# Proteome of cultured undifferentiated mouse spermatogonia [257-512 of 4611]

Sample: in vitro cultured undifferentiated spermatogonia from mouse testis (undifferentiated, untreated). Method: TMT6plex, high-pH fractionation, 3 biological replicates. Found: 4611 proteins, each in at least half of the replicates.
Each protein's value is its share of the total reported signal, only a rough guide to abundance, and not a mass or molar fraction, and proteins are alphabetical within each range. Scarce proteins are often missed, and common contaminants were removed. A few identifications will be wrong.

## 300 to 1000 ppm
* Abce1 – ATP-binding cassette sub-family E member 1
* Abcf1 – ATP-binding cassette sub-family F member 1
* Acaca – Acetyl-CoA carboxylase 1
* Acat1 – Acetyl-CoA acetyltransferase, mitochondrial
* Acin1 – Apoptotic chromatin condensation inducer in the nucleus
* Aco1 – Cytoplasmic aconitate hydratase
* Acot9/Acot10 – Acyl-coenzyme A thioesterase 9, mitochondrial
* Adh5 – Alcohol dehydrogenase class-3
* Adss2 – Adenylosuccinate synthetase isozyme 2
* Afdn – Afadin
* Afg3l2 – Mitochondrial inner membrane m-AAA protease component AFG3L2
* Ak2 – Adenylate kinase 2, mitochondrial
* Ankrd17 – Ankyrin repeat domain-containing protein 17
* Anxa11 – Annexin A11
* Ap1b1 – AP-1 complex subunit beta-1
* Apex1 – DNA repair nuclease/redox regulator APEX1
* Api5 – Apoptosis inhibitor 5
* Arcn1 – Coatomer subunit delta
* Atp5f1c – ATP synthase F(1) complex subunit gamma, mitochondrial
* Atp5pd – ATP synthase peripheral stalk subunit d, mitochondrial
* Atp5po – ATP synthase peripheral stalk subunit OSCP, mitochondrial
* Atp6v1a – V-type proton ATPase catalytic subunit A
* Atp6v1e1 – V-type proton ATPase subunit E 1
* Atxn2l – Ataxin-2-like protein
* Bcap31 – B-cell receptor-associated protein 31
* Bclaf1 – Bcl-2-associated transcription factor 1
* Bzw1 – eIF5-mimic protein 2
* Cacybp – Calcyclin-binding protein
* Calm3/Calm2/Calm1 – Calmodulin-3
* Cap1 – Adenylyl cyclase-associated protein 1
* Ccdc6 – Coiled-coil domain-containing protein 6
* Cdc37 – Hsp90 co-chaperone Cdc37
* Cmpk1 – UMP-CMP kinase
* Cnot1 – CCR4-NOT transcription complex subunit 1
* Copb2 – Coatomer subunit beta'
* Cops4 – COP9 signalosome complex subunit 4
* Coro1c – Coronin-1C
* Cpne1 – Copine-1
* Crnkl1 – Crooked neck-like protein 1
* Cse1l – Exportin-2
* Cul1 – Cullin-1
* Cycs – Cytochrome c, somatic
* Dbi – Acyl-CoA-binding protein
* Ddx17 – Probable ATP-dependent RNA helicase DDX17
* Ddx27 – Probable ATP-dependent RNA helicase DDX27
* Ddx39b – Spliceosome RNA helicase Ddx39b
* Dek – Protein DEK
* Dhx30 – ATP-dependent RNA helicase DHX30
* Dlat – Dihydrolipoyllysine-residue acetyltransferase component of pyruvate dehydrogenase complex, mitochondrial
* Dld – Dihydrolipoyl dehydrogenase, mitochondrial
* Dnaja2 – DnaJ homolog subfamily A member 2
* Dnajc7 – DnaJ homolog subfamily C member 7
* Edc4 – Enhancer of mRNA-decapping protein 4
* Eef1b – Elongation factor 1-beta
* Eef1d – Elongation factor 1-delta
* Eif2s1 – Eukaryotic translation initiation factor 2 subunit 1
* Eif3d – Eukaryotic translation initiation factor 3 subunit D
* Eif3h – Eukaryotic translation initiation factor 3 subunit H
* Eif3i – Eukaryotic translation initiation factor 3 subunit I
* Eif4b – Eukaryotic translation initiation factor 4B
* Eif5 – Eukaryotic translation initiation factor 5
* Elp1 – Elongator complex protein 1
* Farsb – Phenylalanine--tRNA ligase beta subunit
* Fbl – rRNA 2'-O-methyltransferase fibrillarin
* Fen1 – Flap endonuclease 1
* Fh – Fumarate hydratase, mitochondrial
* Fkbp3 – Peptidyl-prolyl cis-trans isomerase FKBP3
* Fscn1 – Fascin
* Ftsj3 – pre-rRNA 2'-O-ribose RNA methyltransferase FTSJ3
* Fus – RNA-binding protein FUS
* Fxr1 – RNA-binding protein FXR1
* Ganab – Neutral alpha-glucosidase AB
* Gars1 – Glycine--tRNA ligase
* Gatad2a – Transcriptional repressor p66 alpha
* Got2 – Aspartate aminotransferase, mitochondrial
* Gtf2e2 – General transcription factor IIE subunit 2
* Gtf2i – General transcription factor II-I
* Gtpbp4 – GTP-binding protein 4
* H1-5 – Histone H1.5
* H2bc1 – Histone H2B type 1-A
* Hadhb – Trifunctional enzyme subunit beta, mitochondrial
* Hars1 – Histidine--tRNA ligase, cytoplasmic
* Hdac6 – Protein deacetylase HDAC6
* Hdgf – Hepatoma-derived growth factor
* Hmgb2 – High mobility group protein B2
* Hmox2 – Heme oxygenase 2
* Hnrnpa1 – Heterogeneous nuclear ribonucleoprotein A1
* Hnrnpdl – Heterogeneous nuclear ribonucleoprotein D-like
* Hnrnpf – Heterogeneous nuclear ribonucleoprotein F
* Hnrnpr – Heterogeneous nuclear ribonucleoprotein Q
* Hspa1a/Hspa1b – Heat shock 70 kDa protein 1A
* Hsph1 – Heat shock protein 105 kDa
* Iars2 – Isoleucine--tRNA ligase, mitochondrial
* Idh1 – Isocitrate dehydrogenase [NADP] cytoplasmic
* Igf2r – Cation-independent mannose-6-phosphate receptor
* Impdh2 – Inosine-5'-monophosphate dehydrogenase 2
* Kdm1a – Lysine-specific histone demethylase 1A
* Khdrbs1 – KH domain-containing, RNA-binding, signal transduction-associated protein 1
* Khsrp – Far upstream element-binding protein 2
* Kpna2 – Importin subunit alpha-1
* Lap3 – Cytosol aminopeptidase
* Letm1 – Mitochondrial proton/calcium exchanger protein
* Lrrc47 – Leucine-rich repeat-containing protein 47
* Lyar – Cell growth-regulating nucleolar protein
* Macroh2a1 – Core histone macro-H2A.1
* Map4 – Microtubule-associated protein 4
* Mars1 – Methionine--tRNA ligase, cytoplasmic
* Mov10 – Putative helicase MOV-10
* Mta2 – Metastasis-associated protein MTA2
* Naa15 – N-alpha-acetyltransferase 15, NatA auxiliary subunit
* Ncaph – Condensin complex subunit 2
* Ndufs1 – NADH-ubiquinone oxidoreductase 75 kDa subunit, mitochondrial
* Nmt2 – Glycylpeptide N-tetradecanoyltransferase 2
* Nop58 – Nucleolar protein 58
* Nup133 – Nuclear pore complex protein Nup133
* Nup205 – Nucleoporin 205
* Nup93 – Nuclear pore complex protein Nup93
* Nup98 – Nuclear pore complex protein Nup98-Nup96
* Ogdh – 2-oxoglutarate dehydrogenase complex component E1
* Pacsin2 – Protein kinase C and casein kinase substrate in neurons protein 2
* Pafah1b1 – Platelet-activating factor acetylhydrolase IB subunit beta
* Paics – Bifunctional phosphoribosylaminoimidazole carboxylase/phosphoribosylaminoimidazole succinocarboxamide synthetase
* Park7 – Parkinson disease protein 7 homolog
* Pcbp2 – Poly(rC)-binding protein 2
* Pcm1 – Pericentriolar material 1 protein
* Pcna – Proliferating cell nuclear antigen
* Pdcd4 – Programmed cell death protein 4
* Pdcd6ip – Programmed cell death 6-interacting protein
* Pdhb – Pyruvate dehydrogenase E1 component subunit beta, mitochondrial
* Pds5b – PDS5 cohesin associated factor B
* Pebp1 – Phosphatidylethanolamine-binding protein 1
* Pgm1 – Phosphoglucomutase-1
* Phb1 – Prohibitin 1
* Plaa – Phospholipase A-2-activating protein
* Plec – Plectin
* Polr2a – DNA-directed RNA polymerase II subunit RPB1
* Ppa1 – Inorganic pyrophosphatase
* Ppp2r1a – Serine/threonine-protein phosphatase 2A 65 kDa regulatory subunit A alpha isoform
* Prdx5 – Peroxiredoxin-5, mitochondrial
* Prkcsh – Glucosidase 2 subunit beta
* Prpf19 – Pre-mRNA-processing factor 19
* Prpf3 – U4/U6 small nuclear ribonucleoprotein Prp3
* Prrc2c – Proline-rich coiled-coil 2C
* Psma1 – Proteasome subunit alpha type-1
* Psma3 – Proteasome subunit alpha type-3
* Psma6 – Proteasome subunit alpha type-6
* Psma7 – Proteasome subunit alpha type-7
* Psmc1 – 26S proteasome regulatory subunit 4
* Psmc2 – 26S proteasome regulatory subunit 7
* Psmc3 – 26S proteasome regulatory subunit 6A
* Psmd1 – 26S proteasome non-ATPase regulatory subunit 1
* Psmd11 – 26S proteasome non-ATPase regulatory subunit 11
* Psmd12 – 26S proteasome non-ATPase regulatory subunit 12
* Psmd2 – 26S proteasome non-ATPase regulatory subunit 2
* Psmd3 – 26S proteasome non-ATPase regulatory subunit 3
* Psmd6 – 26S proteasome non-ATPase regulatory subunit 6
* Ptma – Prothymosin alpha
* Puf60 – Poly(U)-binding-splicing factor PUF60
* Pygb – Glycogen phosphorylase, brain form
* Qars1 – Glutamine--tRNA ligase
* Rab1a – Ras-related protein Rab-1A
* Rab6a – Ras-related protein Rab-6A
* Rad50 – DNA repair protein RAD50
* Rae1 – mRNA export factor
* Ranbp1 – Ran-specific GTPase-activating protein
* Rbbp7 – Histone-binding protein RBBP7
* Rbm14 – RNA-binding protein 14
* Rbmxl2
* Rcc1 – Regulator of chromosome condensation
* Rpa1 – Replication protein A 70 kDa DNA-binding subunit
* Rpl10a – Ribosomal protein
* Rpl10l – Large ribosomal subunit protein uL16-like
* Rpl12 – Large ribosomal subunit protein uL11
* Rpl14 – Large ribosomal subunit protein eL14
* Rpl18a – Large ribosomal subunit protein eL20
* Rpl19 – Large ribosomal subunit protein eL19
* Rpl21 – Large ribosomal subunit protein eL21
* Rpl26 – Large ribosomal subunit protein uL24
* Rpl29 – Large ribosomal subunit protein eL29
* Rpl30 – Large ribosomal subunit protein eL30
* Rpl32 – Large ribosomal subunit protein eL32
* Rpl34 – Large ribosomal subunit protein eL34
* Rpl9 – Large ribosomal subunit protein uL6
* Rplp0 – Large ribosomal subunit protein uL10
* Rps10
* Rps11 – Small ribosomal subunit protein uS17
* Rps15a – Small ribosomal subunit protein uS8
* Rps16 – Small ribosomal subunit protein uS9
* Rps18 – Small ribosomal subunit protein uS13
* Rps19 – Small ribosomal subunit protein eS19
* Rps20 – Small ribosomal subunit protein uS10
* Rps24 – Small ribosomal subunit protein eS24
* Rps5 – Small ribosomal subunit protein uS7
* Rps7 – Small ribosomal subunit protein eS7
* Rrm1 – Ribonucleoside-diphosphate reductase large subunit
* Ruvbl1 – RuvB-like 1
* Samhd1 – Deoxynucleoside triphosphate triphosphohydrolase SAMHD1
* Sarnp – SAP domain-containing ribonucleoprotein
* Sart1 – U4/U6.U5 tri-snRNP-associated protein 1
* Sart3 – Spliceosome associated factor 3, U4/U6 recycling protein
* Sdha – Succinate dehydrogenase [ubiquinone] flavoprotein subunit, mitochondrial
* Sdhb – Succinate dehydrogenase [ubiquinone] iron-sulfur subunit, mitochondrial
* Sec23ip – SEC23-interacting protein
* Sec31a – Protein transport protein Sec31A
* Septin7 – Septin-7
* Set – Protein SET
* Sf1 – Splicing factor 1
* Sgpl1 – Sphingosine-1-phosphate lyase 1
* Sgta – Small glutamine-rich tetratricopeptide repeat-containing protein alpha
* Shmt2 – Serine hydroxymethyltransferase, mitochondrial
* Slc25a3 – Solute carrier family 25 member 3
* Smarca4 – SWI/SNF-related matrix-associated actin-dependent regulator of chromatin subfamily A member 4
* Smc1b – Structural maintenance of chromosomes protein 1B
* Snrpd2 – Small nuclear ribonucleoprotein Sm D2
* Sod1 – Superoxide dismutase [Cu-Zn]
* Sptbn1 – Spectrin beta chain, non-erythrocytic 1
* Srrm2 – Serine/arginine repetitive matrix protein 2
* Srrt – Serrate RNA effector molecule homolog
* Srsf7 – Serine/arginine-rich splicing factor 7
* St13 – Hsc70-interacting protein
* Strap – Serine-threonine kinase receptor-associated protein
* Sucla2 – Succinate--CoA ligase [ADP-forming] subunit beta, mitochondrial
* Syncrip – Heterogeneous nuclear ribonucleoprotein Q
* Tcerg1 – Transcription elongation regulator 1
* Tcof1 – Treacle protein
* Tjp1 – Tight junction protein 1
* Tjp2 – Tight junction protein 2
* Tln1 – Talin-1
* Tmpo – Lamina-associated polypeptide 2, isoforms alpha/zeta
* Tomm34 – Mitochondrial import receptor subunit TOM34
* Tomm70 – Mitochondrial import receptor subunit TOM70
* Top1 – DNA topoisomerase 1
* Tp53bp1 – TP53-binding protein 1
* Tpp2 – Tripeptidyl-peptidase 2
* Trap1 – Heat shock protein 75 kDa, mitochondrial
* Tsnax – Translin-associated protein X
* Tubb5 – Tubulin beta-5 chain
* Txlna – Alpha-taxilin
* Uba1y – Ubiquitin-like modifier-activating enzyme 1 Y
* Ube2o – (E3-independent) E2 ubiquitin-conjugating enzyme UBE2O
* Ube2v1 – Ubiquitin-conjugating enzyme E2 variant 1
* Uggt1 – UDP-glucose:glycoprotein glucosyltransferase 1
* Uhrf1 – E3 ubiquitin-protein ligase UHRF1
* Uqcrc2 – Cytochrome b-c1 complex subunit 2, mitochondrial
* Usp14 – Ubiquitin carboxyl-terminal hydrolase 14
* Usp26 – Ubiquitin carboxyl-terminal hydrolase 26
* Usp5 – Ubiquitin carboxyl-terminal hydrolase 5
* Utp20 – Small subunit processome component 20 homolog
* Vapa – Vesicle-associated membrane protein-associated protein A
* Vdac3 – Non-selective voltage-gated ion channel VDAC3
* Vim – Vimentin
* Wdhd1 – WD repeat and HMG-box DNA-binding protein 1
* Wdr1 – WD repeat-containing protein 1
* Xpo1 – Exportin-1
* Xrn2 – 5'-3' exoribonuclease 2
* Yars1 – Tyrosine--tRNA ligase, cytoplasmic